**PF3D7_0223100 (Rifin), Plasmodium falciparum [O96292]**

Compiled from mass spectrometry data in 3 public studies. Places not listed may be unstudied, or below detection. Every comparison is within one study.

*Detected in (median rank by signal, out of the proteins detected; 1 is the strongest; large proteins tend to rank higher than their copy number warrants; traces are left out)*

gametocytes	#1300 of 4700 (1 study)
cultured cells	#2200 of 3900 (2 studies, 2200 to 2300)
asexual blood stage (Plasmodium falciparum with Homo sapiens)	#3400 of 5900 (1 study)